Proteome of human endometrial stromal cells decidualized in culture [1-317 of 1268]

Primary human endometrial stromal cells were decidualized in culture with 8-bromo-cAMP and the progestin medroxyprogesterone acetate, mimicking the transformation the endometrium undergoes before embryo implantation. The material pools decidualized cells with and without siRNA knockdown of DJ-1 (PARK7), a redox-sensitive protein best known from Parkinson's disease. Whole-cell lysates were analysed by label-free proteomics.

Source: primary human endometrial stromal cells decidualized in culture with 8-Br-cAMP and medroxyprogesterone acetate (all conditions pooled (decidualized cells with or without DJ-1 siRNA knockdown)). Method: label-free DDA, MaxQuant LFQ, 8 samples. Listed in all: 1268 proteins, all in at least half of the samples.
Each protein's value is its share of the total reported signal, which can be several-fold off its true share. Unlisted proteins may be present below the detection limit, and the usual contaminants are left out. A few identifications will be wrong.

1. ACTB/ACTG1 [P60709]: 10%
2. VIM [P08670]: 8.8%
3. GAPDH [P04406]: 2.7%
4. FLNA [P21333]: 2.2%
5. TUBB [P07437]: 2.2%
6. EEF1A1P5/EEF1A1 [Q5VTE0]: 1.9%
7. ANXA2/ANXA2P2 [P07355]: 1.9%
8. TUBA1B/TUBA1C [P68363]: 1.8%
9. ANXA5 [P08758]: 1.4%
10. ACTA2/ACTG2 [P62736]: 1.3%
11. SERPINH1 [P50454]: 1.2%
12. PKM [P14618]: 1.1%
13. TMSB4X [P62328]: 1.1%
14. HSPA5 [P11021]: 1%
15. TAGLN [Q01995]: 0.92%
16. MYH9 [P35579]: 0.91%
17. P4HB [P07237]: 0.88%
18. TPM2 [P07951]: 0.88%
19. CALD1 [Q05682]: 0.78%
20. ENO1 [P06733]: 0.74%
21. VCL [P18206]: 0.72%
22. ACTN1 [P12814]: 0.7%
23. CKAP4 [Q07065]: 0.7%
24. PFN1 [P07737]: 0.7%
25. ANXA1 [P04083]: 0.68%
26. PPIA [P62937]: 0.6%
27. HSP90AB1 [P08238]: 0.58%
28. TGM2 [P21980]: 0.56%
29. PDIA3 [P30101]: 0.55%
30. HSPA8 [P11142]: 0.54%
31. EEF2 [P13639]: 0.52%
32. HSP90B1 [P14625]: 0.51%
33. ALDOA [P04075]: 0.51%
34. PPIB [P23284]: 0.5%
35. ANXA6 [P08133]: 0.48%
36. GANAB [Q14697]: 0.48%
37. HSPB1 [P04792]: 0.48%
38. PRDX1 [Q06830]: 0.47%
39. LMNA [P02545]: 0.47%
40. RPS27A/UBC [P62979]: 0.47%
41. MSN [P26038]: 0.46%
42. TLN1 [Q9Y490]: 0.46%
43. PGK1 [P00558]: 0.44%
44. PLEC [Q15149]: 0.42%
45. CFL1 [P23528]: 0.42%
46. ATP5F1B [P06576]: 0.41%
47. TPI1 [P60174]: 0.41%
48. LGALS1 [P09382]: 0.39%
49. TAGLN2 [P37802]: 0.39%
50. TXN [P10599]: 0.38%
51. LDHA [P00338]: 0.37%
52. AHNAK [Q09666]: 0.37%
53. CLTC [Q00610]: 0.35%
54. CALR [P27797]: 0.35%
55. TPM4 [P67936]: 0.32%
56. HSPB6 [O14558]: 0.29%
57. S100A6 [P06703]: 0.29%
58. ATP5F1A [P25705]: 0.28%
59. YWHAZ [P63104]: 0.28%
60. NME2 [P22392]: 0.28%
61. GSTP1 [P09211]: 0.27%
62. LDHB [P07195]: 0.27%
63. HSPD1 [P10809]: 0.27%
64. H4C1 [P62805]: 0.26%
65. PRDX6 [P30041]: 0.26%
66. H2BC14/H2BC15/H2BC9/… [Q99879]: 0.26%
67. H2AC25/H2AC11/H2AC4/… [Q7L7L0]: 0.26%
68. CAVIN1 [Q6NZI2]: 0.26%
69. TKT [P29401]: 0.26%
70. ACTN4 [O43707]: 0.26%
71. FASN [P49327]: 0.25%
72. YWHAE [P62258]: 0.25%
73. IQGAP1 [P46940]: 0.25%
74. GSTO1 [P78417]: 0.25%
75. CALM3/CALM2/CALM1 [P0DP25]: 0.24%
76. TPM1 [P09493]: 0.24%
77. EIF4A1 [P60842]: 0.24%
78. FLNC [Q14315]: 0.24%
79. CAP1 [Q01518]: 0.24%
80. MDH2 [P40926]: 0.23%
81. PDIA6 [Q15084]: 0.23%
82. GDI2 [P50395]: 0.22%
83. HSP90AA1 [P07900]: 0.22%
84. RPN1 [P04843]: 0.22%
85. TPM3 [P06753]: 0.22%
86. S100A11 [P31949]: 0.21%
87. MYL6 [P60660]: 0.21%
88. ACLY [P53396]: 0.21%
89. PGAM1/PGAM2 [P18669]: 0.2%
90. FLNB [O75369]: 0.2%
91. TMSB10 [P63313]: 0.19%
92. RPS7 [P62081]: 0.18%
93. RPSA [P08865]: 0.18%
94. GLRX [P35754]: 0.18%
95. DYNC1H1 [Q14204]: 0.17%
96. VCP [P55072]: 0.17%
97. UBA1 [P22314]: 0.17%
98. DPYSL2 [Q16555]: 0.17%
99. CALU [O43852]: 0.17%
100. THBS1 [P07996]: 0.16%
101. WDR1 [O75083]: 0.16%
102. PDIA4 [P13667]: 0.16%
103. TUBB4B [P68371]: 0.16%
104. SERPINE1 [P05121]: 0.16%
105. SOD2 [P04179]: 0.16%
106. CANX [P27824]: 0.16%
107. NPM1 [P06748]: 0.15%
108. MVP [Q14764]: 0.15%
109. TXNDC5 [Q8NBS9]: 0.15%
110. LASP1 [Q14847]: 0.15%
111. G6PD [P11413]: 0.15%
112. MYOF [Q9NZM1]: 0.15%
113. HSPA9 [P38646]: 0.14%
114. VDAC1 [P21796]: 0.14%
115. HEXB [P07686]: 0.14%
116. UGP2 [Q16851]: 0.14%
117. NQO1 [P15559]: 0.14%
118. CLIC4 [Q9Y696]: 0.13%
119. FKBP10 [Q96AY3]: 0.13%
120. YWHAB [P31946]: 0.13%
121. LAMP1 [P11279]: 0.13%
122. ARHGDIA [P52565]: 0.12%
123. TUBB6 [Q9BUF5]: 0.12%
124. CLIC1 [O00299]: 0.12%
125. RPLP2 [P05387]: 0.12%
126. ITGB1 [P05556]: 0.12%
127. MYDGF [Q969H8]: 0.12%
128. CCT8 [P50990]: 0.12%
129. CTSB [P07858]: 0.12%
130. RPL6 [Q02878]: 0.11%
131. PEBP1 [P30086]: 0.11%
132. EHD2 [Q9NZN4]: 0.11%
133. RCN1 [Q15293]: 0.11%
134. CYB5R3 [P00387]: 0.11%
135. PLIN3 [O60664]: 0.11%
136. PRDX2 [P32119]: 0.11%
137. H3C15/H3-3A/H3C1/… [Q71DI3]: 0.11%
138. HNRNPU [Q00839]: 0.11%
139. HADHA [P40939]: 0.11%
140. PLS3 [P13797]: 0.11%
141. EEF1G [P26641]: 0.11%
142. RPS4X [P62701]: 0.11%
143. CCT6A [P40227]: 0.11%
144. PGD [P52209]: 0.11%
145. LGALS3 [P17931]: 0.11%
146. RAB1A [P62820]: 0.1%
147. PRKCSH [P14314]: 0.1%
148. PDLIM1 [O00151]: 0.1%
149. HSPE1 [P61604]: 0.1%
150. RPL4 [P36578]: 0.1%
151. ANPEP [P15144]: 0.1%
152. RPLP0/RPLP0P6 [P05388]: 0.099%
153. RPL3 [P39023]: 0.098%
154. HNRNPK [P61978]: 0.097%
155. RAN [P62826]: 0.096%
156. RRBP1 [Q9P2E9]: 0.095%
157. LRPAP1 [P30533]: 0.095%
158. S100A10 [P60903]: 0.095%
159. CCT2 [P78371]: 0.094%
160. SND1 [Q7KZF4]: 0.093%
161. CCT3 [P49368]: 0.093%
162. RPS16 [P62249]: 0.091%
163. CSTB [P04080]: 0.091%
164. DBI [P07108]: 0.089%
165. RPN2 [P04844]: 0.089%
166. RPL7A [P62424]: 0.089%
167. SERPINB2 [P05120]: 0.088%
168. SEPTIN2 [Q15019]: 0.088%
169. TALDO1 [P37837]: 0.085%
170. CCT5 [P48643]: 0.082%
171. VDAC2 [P45880]: 0.082%
172. PRDX3 [P30048]: 0.082%
173. RPS3A [P61247]: 0.082%
174. VAT1 [Q99536]: 0.081%
175. HNRNPA2B1 [P22626]: 0.081%
176. FSCN1 [Q16658]: 0.081%
177. PRDX5 [P30044]: 0.08%
178. CCT4 [P50991]: 0.08%
179. GPI [P06744]: 0.079%
180. GSN [P06396]: 0.078%
181. P4HA1 [P13674]: 0.078%
182. MAP4 [P27816]: 0.078%
183. ZYX [Q15942]: 0.077%
184. MFGE8 [Q08431]: 0.076%
185. NT5E [P21589]: 0.076%
186. RPS19 [P39019]: 0.076%
187. COPB1 [P53618]: 0.076%
188. P3H1 [Q32P28]: 0.075%
189. CBR1 [P16152]: 0.074%
190. FERMT2 [Q96AC1]: 0.074%
191. SEPTIN11 [Q9NVA2]: 0.073%
192. RACK1 [P63244]: 0.073%
193. DDOST [P39656]: 0.073%
194. YWHAG [P61981]: 0.072%
195. HTRA1 [Q92743]: 0.072%
196. LMAN1 [P49257]: 0.072%
197. RPL5 [P46777]: 0.071%
198. GLUD1/GLUD2 [P00367]: 0.07%
199. PYGB [P11216]: 0.07%
200. RPS3 [P23396]: 0.07%
201. KPNB1 [Q14974]: 0.07%
202. RPS14 [P62263]: 0.07%
203. HNRNPM [P52272]: 0.07%
204. PRDX4 [Q13162]: 0.069%
205. NCL [P19338]: 0.069%
206. ERP29 [P30040]: 0.069%
207. TMED10 [P49755]: 0.068%
208. HSPA1B/HSPA1A [P0DMV9]: 0.067%
209. SSR4 [P51571]: 0.066%
210. PABPC1/PABPC3 [P11940]: 0.066%
211. HYOU1 [Q9Y4L1]: 0.065%
212. CAV1 [Q03135]: 0.065%
213. SLC25A3 [Q00325]: 0.065%
214. TXNRD1 [Q16881]: 0.065%
215. CD44 [P16070]: 0.065%
216. MARCKS [P29966]: 0.064%
217. RPS8 [P62241]: 0.063%
218. RPS9 [P46781]: 0.063%
219. ADH5 [P11766]: 0.063%
220. STIP1 [P31948]: 0.063%
221. RPL27 [P61353]: 0.062%
222. PPP1CA [P62136]: 0.062%
223. PPP2R1A [P30153]: 0.062%
224. COPB2 [P35606]: 0.062%
225. LRRC59 [Q96AG4]: 0.061%
226. PARK7 [Q99497]: 0.06%
227. COTL1 [Q14019]: 0.06%
228. H1-4/H1-3 [P10412]: 0.06%
229. RPL9 [P32969]: 0.06%
230. PHB1 [P35232]: 0.06%
231. COPA [P53621]: 0.059%
232. RPS13 [P62277]: 0.059%
233. AKR1B1 [P15121]: 0.058%
234. MYL12A/MYL12B [P19105]: 0.058%
235. ACAT1 [P24752]: 0.058%
236. ACTR1A [P61163]: 0.057%
237. SEC31A [O94979]: 0.057%
238. ACTR2 [P61160]: 0.057%
239. PTGR1 [Q14914]: 0.057%
240. PLOD1 [Q02809]: 0.057%
241. P4HA2 [O15460]: 0.057%
242. ACTR3 [P61158]: 0.056%
243. YWHAQ [P27348]: 0.056%
244. PDLIM7 [Q9NR12]: 0.056%
245. HDLBP [Q00341]: 0.056%
246. RPS2 [P15880]: 0.056%
247. HNRNPA1/HNRNPA1L3/HNRNPA1L2 [P09651]: 0.056%
248. PHB2 [Q99623]: 0.055%
249. GDI1 [P31150]: 0.055%
250. CRTAP [O75718]: 0.054%
251. EEF1D [P29692]: 0.054%
252. TPD52L2 [O43399]: 0.054%
253. HSPA2 [P54652]: 0.053%
254. RPS12 [P25398]: 0.053%
255. SERPINB6 [P35237]: 0.053%
256. CSRP1 [P21291]: 0.053%
257. CTTN [Q14247]: 0.052%
258. PSMA7 [O14818]: 0.052%
259. NNMT [P40261]: 0.052%
260. S100A13 [Q99584]: 0.052%
261. RPL8 [P62917]: 0.052%
262. MDH1 [P40925]: 0.052%
263. COPG1 [Q9Y678]: 0.051%
264. RPS25 [P62851]: 0.051%
265. FN1 [P02751]: 0.051%
266. RPL13 [P26373]: 0.051%
267. SLC25A5 [P05141]: 0.051%
268. CTSD [P07339]: 0.051%
269. EIF5A2/EIF5A/EIF5AL1 [Q9GZV4]: 0.051%
270. HNRNPC [P07910]: 0.05%
271. EEF1B2 [P24534]: 0.05%
272. TUFM [P49411]: 0.05%
273. RPL10A [P62906]: 0.049%
274. GSTM3 [P21266]: 0.049%
275. RPL10/RPL10L [P27635]: 0.049%
276. RCN3 [Q96D15]: 0.049%
277. AP2B1 [P63010]: 0.049%
278. AKR1A1 [P14550]: 0.049%
279. RPL11 [P62913]: 0.048%
280. COL1A1 [P02452]: 0.048%
281. SURF4 [O15260]: 0.048%, found in 7 of 8
282. MYO1C [O00159]: 0.048%
283. RPL15 [P61313]: 0.048%
284. BCAP31 [P51572]: 0.048%
285. SH3BGRL3 [Q9H299]: 0.047%
286. CNN2 [Q99439]: 0.047%
287. TUBB3 [Q13509]: 0.047%
288. ERGIC1 [Q969X5]: 0.047%
289. ARPC3 [O15145]: 0.047%
290. RPS18 [P62269]: 0.046%
291. PTBP1 [P26599]: 0.046%
292. ATIC [P31939]: 0.046%
293. PCYOX1 [Q9UHG3]: 0.045%
294. EPRS1 [P07814]: 0.045%
295. CAND1 [Q86VP6]: 0.045%
296. TUBB2A/TUBB2B [Q13885]: 0.045%
297. HADHB [P55084]: 0.044%
298. RPS20 [P60866]: 0.044%
299. SEPTIN7 [Q16181]: 0.044%
300. TPT1 [P13693]: 0.043%
301. ARCN1 [P48444]: 0.043%
302. CORO1C [Q9ULV4]: 0.043%
303. RTN4 [Q9NQC3]: 0.043%
304. CAPZA1 [P52907]: 0.043%
305. COX5A [P20674]: 0.042%
306. PTGS1 [P23219]: 0.042%
307. SEC23A [Q15436]: 0.042%
308. PSMA5 [P28066]: 0.042%
309. GNB2/GNB4 [P62879]: 0.042%
310. DDX3X [O00571]: 0.042%
311. CAPZB [P47756]: 0.041%
312. ARPC4 [P59998]: 0.041%
313. HNRNPD [Q14103]: 0.041%
314. IDH1 [O75874]: 0.041%
315. RPL28 [P46779]: 0.041%
316. EIF4G1 [Q04637]: 0.041%
317. SEC22B [O75396]: 0.04%

Actin, vimentin and other cytoskeletal proteins lead the list, as expected for mesenchymal stromal cells. Smooth-muscle-type actin, transgelin, tropomyosin beta and caldesmon rank high, reflecting the contractile, myofibroblast-like character of cultured endometrial stroma. The collagen chaperone SERPINH1 and ER folding enzymes such as BiP and protein disulfide-isomerase are also prominent, in keeping with the secretory activity of decidualizing cells.